## SLC26A6 – Solute carrier family 26 member 6 in Homo sapiens [Q9BXS9]

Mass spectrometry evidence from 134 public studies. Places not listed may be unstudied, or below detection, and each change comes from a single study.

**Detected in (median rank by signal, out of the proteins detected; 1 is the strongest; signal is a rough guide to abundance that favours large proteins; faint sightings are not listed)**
  cholangiocytes; rank 910 of 7500 (1 study)
  pancreatic cancer cells; rank 2400 of 6300 (1 study)
  colorectal cancer organoid cells; rank 2100 of 4700 (2 studies, 240 to 3900)
  K029A cells; rank 2600 of 6600 (1 study)
  2-cell embryo; rank 2600 of 6100 (1 study)
  NCI-H929 cells; rank 3200 of 8500 (1 study)
  germinal vesicle oocytes; rank 2800 of 6000 (1 study)
  MCF10A cells; rank 3200 of 7300 (4 studies, 810 to 5300)
  1BR3-hTERT cells; rank 3200 of 7400 (1 study)
  OCI-Ly1 cells; rank 3400 of 7900 (1 study)
  SaOS-2 cells; rank 2800 of 5400 (2 studies, 1800 to 3900)
  OV231 cells; rank 3400 of 7200 (1 study)
  Huh7 cells (Homo sapiens with MERS coronavirus); rank 3400 of 6900 (1 study)
  HepG2 cells; rank 3500 of 7200 (13 studies, middle half 3200 to 4100)
  SW620 cells; rank 3800 of 7900 (1 study)
  Hs 578T cells; rank 3300 of 5800 (1 study)
  ovarian clear cell carcinoma cells; rank 3400 of 6100 (1 study)
  Huh7 cells (Homo sapiens with SARS coronavirus); rank 3500 of 6500 (1 study)
  JJN-3 cells; rank 4200 of 8400 (1 study)
  LM2 cells; rank 4000 of 7400 (1 study)
  cancer cell lines; rank 4100 of 7300 (1 study)
  GSC456 glioblastoma stem cells; rank 4000 of 7000 (1 study)
  NCI-H1975 cells; rank 4300 of 7900 (1 study)
  monocyte-derived macrophages; rank 3700 of 5800 (1 study)
  trophectoderm-like cells; rank 4500 of 8600 (1 study)
  N/TERT-1 keratinocytes; rank 4000 of 6900 (1 study)
  Caco-2 cells (Homo sapiens with Severe acute respiratory syndrome coronavirus 2); rank 3500 of 5200 (1 study)
  OVCAR-3 cells; rank 4200 of 7300 (1 study)
  A549 cells (Homo sapiens with Influenza A virus); rank 4600 of 8600 (1 study)
  patient-derived tumoroids; rank 4100 of 6600 (1 study)
  GP2d cells; rank 4000 of 6200 (1 study)
  colon goblet cells; rank 4200 of 6800 (1 study)
  induced pluripotent stem cells; rank 4500 of 7900 (4 studies, 4100 to 6300)
  blastocyst; rank 3900 of 5800 (1 study)
  LPS141 cells; rank 4600 of 8200 (1 study)
  Ishikawa cells; rank 4300 of 6800 (1 study)
  HAP1 cells; rank 4500 of 7100 (3 studies, 3600 to 4800)
  NB1 cells; rank 4800 of 8300 (2 studies, 3500 to 6100)
  prostate cancer organoids; rank 4400 of 7100 (1 study)
  SW480 cells; rank 4800 of 8200 (2 studies, 3800 to 5800)
  GAMG cells; rank 4300 of 6600 (1 study)
  iPSC-derived cardiomyocytes; rank 5600 of 11000 (1 study)
  SK-MEL-2 cells; rank 4400 of 6600 (1 study)
  HEK293T cells; rank 4600 of 7000 (5 studies, 920 to 6400)
  intestinal organoid monolayers (Homo sapiens with microbial community); rank 4300 of 6300 (1 study)
  MV4-11 cells; rank 4400 of 6600 (2 studies, 2600 to 6300)
  VCaP cells; rank 4600 of 7100 (1 study)
  iPSC-derived astrocytes (Homo sapiens with JC polyomavirus); rank 4800 of 7600 (1 study)
  kidney tubulointerstitium; rank 4600 of 6800 (1 study)
  OV81.2 cells; rank 4800 of 7200 (1 study)
  colon organoids; rank 4900 of 7500 (1 study)
  embryonic stem cells; rank 5500 of 9300 (2 studies, 5200 to 5800)
  MCF7 and T47D cells; rank 4900 of 7400 (1 study)
  Huh7 cells; rank 5000 of 7600 (5 studies, 3300 to 6400)
  NALM-6 cells; rank 5200 of 8100 (1 study)
  RKO cells; rank 4900 of 7000 (1 study)
  LS180 cells; rank 6100 of 11000 (1 study)
  U2OS cells; rank 5500 of 8700 (1 study)
  NCI-H2030 cells; rank 5300 of 7900 (1 study)
  K562 cells; rank 5100 of 7500 (3 studies, 4300 to 5200)
  ARPE-19 cells; rank 5400 of 8300 (1 study)
  SEM cells; rank 5500 of 8100 (1 study)
  BT-20 cells; rank 5500 of 8100 (1 study)
  MDA-MB-231 cells; rank 5700 of 8500 (2 studies, 5300 to 6200)
  MEL202 R625G-DEG cells; rank 5500 of 7900 (1 study)
  MCF7 cells; rank 5700 of 8300 (2 studies, 5300 to 6100)
  embryoid bodies; rank 6200 of 9500 (1 study)
  MDA-MB-468 cells; rank 6900 of 11000 (1 study)
  HCT116 cells; rank 7300 of 11000 (1 study)
  1321N1 cells; rank 7500 of 11000 (1 study)

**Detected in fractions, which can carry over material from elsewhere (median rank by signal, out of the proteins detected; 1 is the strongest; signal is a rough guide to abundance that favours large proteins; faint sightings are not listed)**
  HF-TERT fibroblasts, cell surface (Homo sapiens with human cytomegalovirus); rank 200 of 1700 (1 study)
  plasma cells, cell surface; rank 290 of 3500 (1 study)
  Caco-2 cells, membranes; rank 300 of 2600 (1 study)
  SEM cells, cell surface; rank 290 of 2400 (1 study)
  T128 cells, cell surface; rank 320 of 2800 (1 study)
  BJAB cells, cell surface; rank 230 of 940 (1 study)
  L363 cells, cell surface; rank 410 of 3000 (1 study)
  B-ALL cell lines, cell surface; rank 220 of 750 (1 study)
  OVCAR-8 cells, cell surface; rank 290 of 1300 (1 study)
  myeloma plasma cells, cell surface; rank 380 of 2000 (1 study)
  SUP-B15 cells, cell surface; rank 410 of 2300 (1 study)
  myeloma cell lines, cell surface; rank 250 of 850 (1 study)
  TOM-1 cells, cell surface; rank 430 of 2300 (1 study)
  KOPN-8 cells, cell surface; rank 430 of 2100 (1 study)
  pancreatic stellate cells, cell surface; rank 440 of 1800 (1 study)
  RS4;11 cells, cell surface; rank 560 of 2600 (1 study)
  lung adenocarcinoma cell lines, membranes; rank 580 of 2200 (1 study)
  U2OS cells, mitochondrial membranes; rank 750 of 3600 (1 study)
  REH cells, cell surface; rank 630 of 2300 (1 study)
  BV-173 cells, cell surface; rank 660 of 2500 (1 study)
  RPMI 8226 cells, cell surface; rank 770 of 3400 (1 study)
  MM.1S cells, cell surface; rank 770 of 2900 (1 study)
  MOLM-14 cells, extracellular vesicles; rank 820 of 2800 (1 study)
  EBV B lymphoblastoid cells, cell surface; rank 810 of 2700 (1 study)
  AMO-1 cells, cell surface; rank 980 of 3400 (1 study)

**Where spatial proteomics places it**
  plasma membrane; U2OS cells
  mitochondrion (UniProt gives cell membrane and apical cell membrane); A549 cells

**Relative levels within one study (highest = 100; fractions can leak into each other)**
  liver cancer cell lines 100, prostate cancer cell lines 91, skin cancer cell lines 83, endometrium cancer cell lines 73, down to autonomic ganglia cancer cell lines 26
  HCC1419 cells 100, MDA-MB-157 cells 62, SUM149PT cells 51, MCF7 cells 51, down to HCC38 cells 34
  SUM185PE cells 100, HCC2157 cells 76, MDA-MB-453 cells 72, BT-549 cells 47, down to HCC1937 cells 30
  SEM cells cell surface 100, TOM-1 cells cell surface 70, SUP-B15 cells cell surface 51, KOPN-8 cells cell surface 45, down to BEL-1 cells cell surface 21
  Caco-2 cells membranes 100, PNT2 cells membranes 18, SK-BR-3 cells membranes 17
  fractions of neural stem cells: nucleus 100, whole 45, cytosol 32
  fractions of HEK293T cells: REEP5-positive ER membrane vesicles 100, microsomes 34, whole 11
  fractions of HEK293T cells: SEC61b-positive ER membrane vesicles 100, microsomes 47, whole 35

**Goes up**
  6 Gy irradiation (48 h) vs untreated, in PBRM1 knockout cells, in human 1BR3-hTERT immortalized fibroblasts: 1.7-fold (n=2)
  ancestral SARS-CoV-2 (7 days) vs UV-inactivated ancestral virus, in human Calu-3 lung adenocarcinoma cells: 1.3-fold (n=3)
  alpha variant SARS-CoV-2 (7 days) vs not infected, in human Calu-3 lung adenocarcinoma cells: 1.6-fold (n=3)
  YRDC knockdown vs control knockdown, both in high threonine medium, in human GSC456 glioblastoma stem cells: 1.4-fold (n=4)
  chronic heat stress 39 °C for 4 days vs 37 °C, wild type, in human HEK293T cells: 1.5-fold (n=3)
  chronic heat stress 39 °C for 4 days vs 37 °C, Hsp90β knockout, in human HEK293T cells: 1.8-fold (n=3)
  Inflachromene (5 days) vs untreated, in proliferative early-passage human IMR90 lung fibroblasts: quantified only in Inflachromene (n=3)
  FAM134A/B/C, TEX264 and CCPG1 quintuple knockout vs wild type, in day-12 induced neurons derived from human H9 embryonic stem cells: 1.3-fold (n=3)
  day 13 of differentiation vs day 0 iPSCs, in human Ff-I01 iPSCs differentiated into hepatocyte-like cells in 2D culture: 2.4-fold (n=3)
  day 17 of differentiation vs day 0 iPSCs, in human Ff-I01 iPSCs differentiated into hepatocyte-like cells in 2D culture: 7.1-fold (n=2)
  day 21 of differentiation vs day 0 iPSCs, in human Ff-I01 iPSCs differentiated into hepatocyte-like cells in 2D culture: 5.3-fold (n=3)
  differentiation day 2 (48 h) vs proliferating myoblasts (day -1), in immortalized human KM155C25 skeletal muscle satellite cells: 1.4-fold (n=3)
  differentiation day 3 (72 h) vs proliferating myoblasts (day -1), in immortalized human KM155C25 skeletal muscle satellite cells: 1.5-fold (n=3)
  differentiation day 4 (96 h) vs proliferating myoblasts (day -1), in immortalized human KM155C25 skeletal muscle satellite cells: 1.7-fold (n=3)
  palbociclib (7 days) vs DMSO, in serum-containing medium, in human MDA-MB-231 breast cancer cells: 1.3-fold (n=2)
  RMC-7977 (168 h) vs DMSO, in human PANC-1 pancreatic cancer cells: 2.3-fold (n=3)
  day 59 duct-like organoids vs day 13 pancreatic progenitors, in pancreatic cells differentiated in vitro from human embryonic stem cell line HUES8: 1.3-fold (n=3)
  signet ring carcinoma cells vs non-cancerous epithelial cells, in laser-microdissected cells from formalin-fixed prostate tissue of a patient with signet ring cell carcinoma: 2.8-fold (n=3)
  CTCF degradation by IAA (24 h) vs untreated, in human SEM B-cell acute lymphoblastic leukemia cells carrying an auxin-inducible degron on CTCF: 1.5-fold (n=3)
  CTCF degradation by IAA (48 h) vs untreated, in human SEM B-cell acute lymphoblastic leukemia cells carrying an auxin-inducible degron on CTCF: 1.7-fold (n=3)
  PMA-differentiated M0 macrophages vs undifferentiated THP-1 monocytes, in PMA-differentiated human THP-1 macrophages vs human THP-1 cells: 2.6-fold (n=3)
  DON plus prostratin vs untreated, in human U1 promonocytic cells latently infected with HIV-1: 1.5-fold (n=3)
  1 nM R1881 for 28 h vs DMSO, in human VCaP prostate cancer cells after 2 days in hormone-deprived medium: 1.7-fold (n=3)

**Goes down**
  SARS-CoV-2 infection vs mock, both vehicle-treated, in primary normal human bronchial epithelial cells (NHBE) grown in culture: 2.5-fold (n=6)
  covalent PIN1 inhibitor CL41 vs DMSO, in cultured human cells: 1.4-fold (n=2)
  embryoid body differentiation vs undifferentiated stem cells, in embryoid bodies differentiated from human H9 embryonic stem cells vs human H9 embryonic stem cells: 1.3-fold (n=3)
  embryoid body differentiation vs undifferentiated stem cells, in embryoid bodies differentiated from human HS980 embryonic stem cells vs human HS980 embryonic stem cells: 1.6-fold (n=3)
  Barth syndrome vs non-failing donors, in left ventricular heart tissue of humans: 2.4-fold (n=13)
  NDUFB3 knockout vs wild type, in human HEK293T cells: 2.5-fold (n=3)
  vaccinia virus infection (18 h) vs mock, in human HFFF-TERT fibroblasts, cell-surface glycoprotein enrichment: 1.5-fold (n=2)
  iPSC-derived endothelial cells (day 21) vs undifferentiated iPSCs, in human iPSC-derived endothelial cells vs human induced pluripotent stem cells: 3.4-fold (n=3)
  chronic BRAF-inhibitor resistant vs parental, both DMSO-treated, in human K029A melanoma cells: 2.4-fold (n=3)
  MALAT1 knockdown vs negative control, in human LM3 hepatocellular carcinoma cells: quantified only in control (n=3)
  CL1-5 cell line vs CL1-0 cell line, in membrane proteins from human lung adenocarcinoma cell lines: 4.9-fold (n=3)
  100 nM crenolanib vs DMSO control, in extracellular vesicles secreted by human MOLM-14 acute myeloid leukemia cells: 1.4-fold (n=3)
  10 nM crenolanib plus 50 nM HPI-1 vs DMSO control, in extracellular vesicles secreted by human MOLM-14 acute myeloid leukemia cells: 1.3-fold (n=3)
  ZNF217 knockout vs wild type, in human RC-K8 lymphoma cell clones: 2-fold (n=4)
  10 µM TCBPA vs DMSO (8 days), in in vitro differentiated human SGBS adipocytes: 1.7-fold (n=4)

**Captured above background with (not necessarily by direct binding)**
  wild-type KRAS PhastID pull-down vs no-bait control, in PhastID proximity-labeling streptavidin pull-downs from human A549 cells: quantified only in KRAS WT bait (n=3)
  KRAS G12C PhastID pull-down vs no-bait control, in PhastID proximity-labeling streptavidin pull-downs from human A549 cells: quantified only in KRAS G12C bait (n=3)
  KRAS G12V PhastID pull-down vs no-bait control, in PhastID proximity-labeling streptavidin pull-downs from human A549 cells: quantified only in KRAS G12V bait (n=3)
  MyrPalm-BirA* with biotin vs non-targeted BirA*, in streptavidin pull-downs from sucrose-gradient fractions of human cells expressing MyrPalm-BirA* vs streptavidin pull-downs from sucrose-gradient fractions of human cells expressing BirA*: quantified only in MyrPalm plus biotin (n=2)
  wild-type envelope pull-down vs control pull-down, in anti-FLAG pull-downs from human HaCaT keratinocytes expressing FLAG-tagged dengue virus envelope protein: quantified only in HaCaT WT E (n=3)
  Kir2.1 wild-type BioID vs transmembrane control BioID, in BirA*-FLAG bait BioID streptavidin pull-downs from human Flp-In T-REx 293 cells: quantified only in Kir2.1 WT (n=3)
  biotinylated glycoproteins vs non-biotinylated background, parental cells, in cell surface of human 293T cells: 53-fold (n=4)
  with hydroxylamine vs without hydroxylamine, in acyl-biotin exchange pull-downs from human HEK293T cells: quantified only in with hydroxylamine (n=2)
  wild-type envelope pull-down vs control pull-down, in anti-FLAG pull-downs from human Huh7 cells expressing FLAG-tagged dengue virus envelope protein: quantified only in Huh7 WT E (n=3)
  E273T envelope pull-down vs control pull-down, in anti-FLAG pull-downs from human Huh7 cells expressing FLAG-tagged dengue virus envelope protein: quantified only in Huh7 E273T (n=3)
  galectin-9 IP vs isotype IgG IP, in anti-galectin-9 immunoprecipitates from human monocyte-derived dendritic cells vs anti-IgG isotype control immunoprecipitates from human monocyte-derived dendritic cells: quantified only in Gal9 IP (n=3)
  basolateral biotinylated pull-down vs non-biotinylated background, in NeutrAvidin pull-downs from polarized human T84 cell monolayers on transwell inserts: 8.1-fold (n=4)

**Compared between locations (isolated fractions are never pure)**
  exomeres vs extracellular vesicle pellet, 2D culture, in conditioned medium of human DiFi colorectal cancer cells: quantified only in EV pellet 2D (n=3)
  supermeres vs extracellular vesicle pellet, 2D culture, in conditioned medium of human DiFi colorectal cancer cells: quantified only in EV pellet 2D (n=3)
  microsomes vs cell lysate, in human HEK293T cells expressing cleavable epitope-tagged REEP5: 2.3-fold higher (n=3)
  30,000 g pellet vs 10,000 g pellet, in extracellular vesicles from conditioned medium of human Jurkat cells: 1.6-fold higher (n=3)
  nucleus vs whole cell input, in human neural stem cells: 2.2-fold higher (n=4)
  nucleus vs cytosol, in human neural stem cells: 3.1-fold higher (n=4)

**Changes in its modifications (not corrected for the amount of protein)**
  S616 phosphorylation (Q9BXS9): 10% serum (10 min) vs untreated, in human BT-474 cells: 2.3-fold lower (n=4)
  S616 phosphorylation (Q9BXS9): 10% serum (10 min) vs untreated, in human ML-1 cells: 1.7-fold lower (n=4)
  S752 phosphorylation (Q9BXS9): CT45 siRNA vs control siRNA, untreated, in human 59M ovarian cancer cells: 1.9-fold lower (n=4)
  S752 phosphorylation (Q9BXS9): okadaic acid vs untreated, in human retinal pigment epithelial cells: 1.4-fold lower (n=3)
  S752 phosphorylation (Q9BXS9): kinase-dead DYRK1A(K188R)-SFB vs wild-type DYRK1A-SFB overexpression, in human RPE-1 retinal pigment epithelial cells: 1.6-fold lower (n=4)
  S752 phosphorylation (Q9BXS9): LB-100 (4 µM, 12 h) vs untreated, in human SW-480 colorectal adenocarcinoma cells: 1.6-fold lower (n=4)
  S752 phosphorylation (Q9BXS9): 10 µM ALGERNON (72 h) vs untreated, in human U251 glioblastoma cells: 1.8-fold higher (n=4)
  S752 phosphorylation (Q9BXS9): trametinib (1 µM, 2 h) vs DMSO, in human WM239a melanoma cells stably expressing BRAF V600E: 9-fold lower (n=4)
  S755 phosphorylation (Q9BXS9): CT45 siRNA vs control siRNA, untreated, in human 59M ovarian cancer cells: 1.8-fold lower (n=4)
  S755 phosphorylation (Q9BXS9): 10% serum (10 min) vs untreated, in human cardiac myocytes (HCM) in culture: 1.9-fold lower (n=4)
  S755 phosphorylation (Q9BXS9): 10 µM ALGERNON (72 h) vs untreated, in human U251 glioblastoma cells: 1.6-fold higher (n=4)